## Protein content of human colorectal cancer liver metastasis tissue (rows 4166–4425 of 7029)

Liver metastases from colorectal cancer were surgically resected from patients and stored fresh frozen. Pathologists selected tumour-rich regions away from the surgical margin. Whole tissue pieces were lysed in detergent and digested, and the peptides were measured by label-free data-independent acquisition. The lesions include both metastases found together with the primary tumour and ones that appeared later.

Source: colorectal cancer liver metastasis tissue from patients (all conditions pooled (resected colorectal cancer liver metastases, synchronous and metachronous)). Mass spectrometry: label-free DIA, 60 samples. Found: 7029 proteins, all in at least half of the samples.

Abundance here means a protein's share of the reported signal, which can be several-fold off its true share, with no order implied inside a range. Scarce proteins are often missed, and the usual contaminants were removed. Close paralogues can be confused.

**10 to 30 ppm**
AATF, Protein AATF
ABCB8, Mitochondrial potassium channel ATP-binding subunit
ABCC1, Multidrug resistance-associated protein 1
ABLIM1, Actin-binding LIM protein 1
ABLIM3, Actin-binding LIM protein 3
ACYP2, Acylphosphatase-2
ADAM9, Disintegrin and metalloproteinase domain-containing protein 9
ADSS1, Adenylosuccinate synthetase isozyme 1
AKT1, RAC-alpha serine/threonine-protein kinase
APOBEC3C, DNA dC->dU-editing enzyme APOBEC-3C
ARHGAP27, Rho GTPase-activating protein 27
ARHGEF10L, Rho guanine nucleotide exchange factor 10-like protein
ARID1A, AT-rich interactive domain-containing protein 1A
ARID1B, AT-rich interactive domain-containing protein 1B
ARL6IP6, ADP-ribosylation factor-like protein 6-interacting protein 6
ATP11B, Phospholipid-transporting ATPase IF
ATP5IF1, ATPase inhibitor, mitochondrial
B3GAT3, Galactosylgalactosylxylosylprotein 3-beta-glucuronosyltransferase 3
BABAM1, BRISC and BRCA1-A complex member 1
BAG1, BAG family molecular chaperone regulator 1
BCAR1, Breast cancer anti-estrogen resistance protein 1
BLOC1S4, Biogenesis of lysosome-related organelles complex 1 subunit 4
BNIP5, Protein BNIP5
C1GALT1C1, C1GALT1-specific chaperone 1
C2CD5, C2 domain-containing protein 5
C5AR1, C5a anaphylatoxin chemotactic receptor 1
CA3, Carbonic anhydrase 3
CARNMT1, Carnosine N-methyltransferase
CD109, CD109 antigen
CD276, CD276 antigen
CDC23, Cell division cycle protein 23 homolog
CDC42EP4, Cdc42 effector protein 4
CDCP1, CUB domain-containing protein 1
CETN2, Centrin-2
CHIT1, Chitotriosidase-1
CHTOP, Chromatin target of PRMT1 protein
CMTR1, Cap-specific mRNA (nucleoside-2'-O-)-methyltransferase 1
CNOT7, CCR4-NOT transcription complex subunit 7
CNPY4, Protein canopy homolog 4
COG8, Conserved oligomeric Golgi complex subunit 8
COL2A1, Collagen alpha-1(II) chain
COL5A3, Collagen alpha-3(V) chain
COL7A1, Collagen alpha-1(VII) chain
CORO2A, Coronin-2A
CTCF, Transcriptional repressor CTCF
CUTC, Copper homeostasis protein cutC homolog
CXCL16, C-X-C motif chemokine 16
CYFIP2, Cytoplasmic FMR1-interacting protein 2
DAP, Death-associated protein 1
DDX54, ATP-dependent RNA helicase DDX54
DEPTOR, DEP domain-containing mTOR-interacting protein
DES, Desmin
DHX29, ATP-dependent RNA helicase DHX29
DMAP1, DNA methyltransferase 1-associated protein 1
DNAAF5, Dynein axonemal assembly factor 5
DNMT1, DNA (cytosine-5)-methyltransferase 1
DOCK5, Dedicator of cytokinesis protein 5
DOK2, Docking protein 2
ECE1, Endothelin-converting enzyme 1
EI24, Etoposide-induced protein 2.4 homolog
EIF2B2, Translation initiation factor eIF2B subunit beta
ELAC2, Zinc phosphodiesterase ELAC protein 2
ELF1, ETS-related transcription factor Elf-1
EOGT, EGF domain-specific O-linked N-acetylglucosamine transferase
EPHB4, Ephrin type-B receptor 4
ERBIN, Erbin
ESRP2, Epithelial splicing regulatory protein 2
FBXO2, F-box only protein 2
FCGR1A, High affinity immunoglobulin gamma Fc receptor I
FCN1, Ficolin-1
FCN3, Ficolin-3
FGR, Tyrosine-protein kinase Fgr
FHIT, Bis(5'-adenosyl)-triphosphatase
FNDC3B, Fibronectin type III domain-containing protein 3B
FNTB, Protein farnesyltransferase subunit beta
FRYL, Protein furry homolog-like
GCSH, Glycine cleavage system H protein, mitochondrial
GFER, FAD-linked sulfhydryl oxidase ALR
GGA1, ADP-ribosylation factor-binding protein GGA1
GIPC2, PDZ domain-containing protein GIPC2
GNMT, Glycine N-methyltransferase
GNPAT, Dihydroxyacetone phosphate acyltransferase
GOLGA4, Golgin subfamily A member 4
GOLM1, Golgi membrane protein 1
GOLPH3L, Golgi phosphoprotein 3-like
GOSR1, Golgi SNAP receptor complex member 1
GPLD1, Phosphatidylinositol-glycan-specific phospholipase D
HECTD1, E3 ubiquitin-protein ligase HECTD1
HLA-DMB, HLA class II histocompatibility antigen, DM beta chain
HLCS, Biotin--protein ligase
HMCN1, Hemicentin-1
IFIT1, Antiviral innate immune response effector IFIT1
IGHV1-3, Immunoglobulin heavy variable 1-3
IGKV1-8, Immunoglobulin kappa variable 1-8
IGKV1D-16, Immunoglobulin kappa variable 1D-16
IGLC7, Immunoglobulin lambda constant 7
IGLV4-69, Immunoglobulin lambda variable 4-69
IKBKB, Inhibitor of nuclear factor kappa-B kinase subunit beta
IMPACT, Protein IMPACT
INPPL1, Phosphatidylinositol 3,4,5-trisphosphate 5-phosphatase 2
ISCA2, Iron-sulfur cluster assembly 2 homolog, mitochondrial
ISCU, Iron-sulfur cluster assembly enzyme ISCU
ITSN2, Intersectin-2
JAK1, Tyrosine-protein kinase JAK1
JMJD6, Bifunctional arginine demethylase and lysyl-hydroxylase JMJD6
KAT8, Histone acetyltransferase KAT8
KBTBD11, Kelch repeat and BTB domain-containing protein 11
KIF1B, Kinesin-like protein KIF1B
KMT2D, Histone-lysine N-methyltransferase 2D
L3HYPDH, Trans-3-hydroxy-L-proline dehydratase
LDHD, Probable D-lactate dehydrogenase, mitochondrial
LIAS, Lipoyl synthase, mitochondrial
LLGL1, Lethal(2) giant larvae protein homolog 1
LPGAT1, Acyl-CoA:lysophosphatidylglycerol acyltransferase 1
LRATD2, Protein LRATD2
MANBA, Beta-mannosidase
MASP2, Mannan-binding lectin serine protease 2
MCMBP, Mini-chromosome maintenance complex-binding protein
MEPCE, 7SK snRNA methylphosphate capping enzyme
METTL1, tRNA (guanine-N(7)-)-methyltransferase
MFN1, Mitofusin-1
MFSD1, Lysosomal dipeptide transporter MFSD1
MINDY3, Ubiquitin carboxyl-terminal hydrolase MINDY-3
MRPS14, Small ribosomal subunit protein uS14m
MRPS21, Small ribosomal subunit protein bS21m
MRPS25, Small ribosomal subunit protein mS25
MSL1, Male-specific lethal 1 homolog
MSRB3, Methionine-R-sulfoxide reductase B3
MTRES1, Mitochondrial transcription rescue factor 1
MYO7A, Unconventional myosin-VIIa
MYO7B, Unconventional myosin-VIIb
NDC1, Nucleoporin NDC1
NECTIN2, Nectin-2
NEDD4L, E3 ubiquitin-protein ligase NEDD4-like
NEMF, Ribosome quality control complex subunit NEMF
NFYC, Nuclear transcription factor Y subunit gamma
NLE1, Notchless protein homolog 1
NOC4L, Nucleolar complex protein 4 homolog
NOL6, Nucleolar protein 6
NOL9, Polynucleotide 5'-hydroxyl-kinase NOL9
NOSIP, Nitric oxide synthase-interacting protein
NOX1, NADPH oxidase 1
NR2C2AP, Nuclear receptor 2C2-associated protein
NUB1, NEDD8 ultimate buster 1
NUDT9, ADP-ribose pyrophosphatase, mitochondrial
OGDHL, 2-oxoglutarate dehydrogenase-like, mitochondrial
OPA3, Optic atrophy 3 protein
OSBPL9, Oxysterol-binding protein-related protein 9
OTULIN, Ubiquitin thioesterase otulin
PALS2, Protein PALS2
PARS2, Probable proline--tRNA ligase, mitochondrial
PDGFRB, Platelet-derived growth factor receptor beta
PDK1, [Pyruvate dehydrogenase (acetyl-transferring)] kinase isozyme 1, mitochondrial
PDPK1, 3-phosphoinositide-dependent protein kinase 1
PELO, Protein pelota homolog
PHF6, PHD finger protein 6
PHLDB1, Pleckstrin homology-like domain family B member 1
PIK3C2A, Phosphatidylinositol 4-phosphate 3-kinase C2 domain-containing subunit alpha
PIK3R4, Phosphoinositide 3-kinase regulatory subunit 4
PIP4P1, Type 1 phosphatidylinositol 4,5-bisphosphate 4-phosphatase
POGLUT1, Protein O-glucosyltransferase 1
POGZ, Pogo transposable element with ZNF domain
POLDIP3, Polymerase delta-interacting protein 3
POLR2G, DNA-directed RNA polymerase II subunit RPB7
PPP1R1B, Protein phosphatase 1 regulatory subunit 1B
PPP1R9B, Neurabin-2
PPP4R2, Serine/threonine-protein phosphatase 4 regulatory subunit 2
PRKACB, cAMP-dependent protein kinase catalytic subunit beta
PTGS1, Prostaglandin G/H synthase 1
PTPMT1, Phosphatidylglycerophosphatase and protein-tyrosine phosphatase 1
PTRHD1, Putative peptidyl-tRNA hydrolase PTRHD1
PXN, Paxillin
RAB20, Ras-related protein Rab-20
RAB24, Ras-related protein Rab-24
RABEPK, Rab9 effector protein with kelch motifs
RABGAP1, Rab GTPase-activating protein 1
RAPH1, Ras-associated and pleckstrin homology domains-containing protein 1
RETREG2, Reticulophagy regulator 2
RFC3, Replication factor C subunit 3
RING1, E3 ubiquitin-protein ligase RING1
RPRD2, Regulation of nuclear pre-mRNA domain-containing protein 2
RRM1, Ribonucleoside-diphosphate reductase large subunit
RTKN, Rhotekin
RTN1, Reticulon-1
RUNX1, Runt-related transcription factor 1
S100A2, Protein S100-A2
SBNO1, Protein strawberry notch homolog 1
SDF2, Stromal cell-derived factor 2
SDR39U1, Epimerase family protein SDR39U1
SFXN4, Sideroflexin-4
SLC25A19, Mitochondrial thiamine pyrophosphate carrier
SLC25A25, Mitochondrial adenyl nucleotide antiporter SLC25A25
SLC25A40, Mitochondrial glutathione transporter SLC25A40
SLC25A46, Mitochondrial outer membrane protein SLC25A46
SLC39A4, Zinc transporter ZIP4
SLTM, SAFB-like transcription modulator
SMC2, Structural maintenance of chromosomes protein 2
SMC4, Structural maintenance of chromosomes protein 4
SMG1, Serine/threonine-protein kinase SMG1
SMN1, Survival motor neuron protein
SMPD4, Sphingomyelin phosphodiesterase 4
SMYD5, Protein-lysine N-trimethyltransferase SMYD5
SPG7, Mitochondrial inner membrane m-AAA protease component paraplegin
SPIN1, Spindlin-1
SPINT2, Kunitz-type protease inhibitor 2
SPRYD7, SPRY domain-containing protein 7
SQLE, Squalene monooxygenase
SRCAP, Helicase SRCAP
STRN4, Striatin-4
STX5, Syntaxin-5
STX6, Syntaxin-6
SULF1, Extracellular sulfatase Sulf-1
TANC1, Protein TANC1
TANGO2, Transport and Golgi organization protein 2 homolog
TAPBPL, Tapasin-related protein
THNSL1, Threonine synthase-like 1
THTPA, Thiamine-triphosphatase
TIMP2, Metalloproteinase inhibitor 2
TMBIM6, Bax inhibitor 1
TMEM179B, Transmembrane protein 179B
TMEM41B, Transmembrane protein 41B
TNFAIP2, Tumor necrosis factor alpha-induced protein 2
TOM1L1, TOM1-like protein 1
TOP1MT, DNA topoisomerase I, mitochondrial
TOR1AIP2, Torsin-1A-interacting protein 2
TP53RK, EKC/KEOPS complex subunit TP53RK
TPPP3, Tubulin polymerization-promoting protein family member 3
TRAPPC1, Trafficking protein particle complex subunit 1
TRIM47, E3 ubiquitin-protein ligase TRIM47
TRIM56, E3 ubiquitin-protein ligase TRIM56
UAP1L1, UDP-N-acetylhexosamine pyrophosphorylase-like protein 1
UBAC2, Ubiquitin-associated domain-containing protein 2
UBE2J1, Ubiquitin-conjugating enzyme E2 J1
UBE4B, Ubiquitin conjugation factor E4 B
UGT1A1, UDP-glucuronosyltransferase 1A1
UGT2A3, UDP-glucuronosyltransferase 2A3
UPF3B, Regulator of nonsense transcripts 3B
USP8, Ubiquitin carboxyl-terminal hydrolase 8
UTP6, U3 small nucleolar RNA-associated protein 6 homolog
VAMP5, Vesicle-associated membrane protein 5
VASN, Vasorin
VILL, Villin-like protein
VPS52, Vacuolar protein sorting-associated protein 52 homolog
WASL, Actin nucleation-promoting factor WASL
WDR26, WD repeat-containing protein 26
WDR37, WD repeat-containing protein 37
WDR75, WD repeat-containing protein 75
WFS1, Wolframin
XIAP, E3 ubiquitin-protein ligase XIAP
XRN1, 5'-3' exoribonuclease 1
YIPF4, Protein YIPF4
YTHDC1, YTH domain-containing protein 1
YTHDC2, 3'-5' RNA helicase YTHDC2
ZBTB8OS, Protein archease
ZC3H4, Zinc finger CCCH domain-containing protein 4
ZC3HAV1L, Zinc finger CCCH-type antiviral protein 1-like
ZDHHC13, Palmitoyltransferase ZDHHC13
ZFAND1, AN1-type zinc finger protein 1
ZNF512, Zinc finger protein 512
ZZEF1, Zinc finger ZZ-type and EF-hand domain-containing protein 1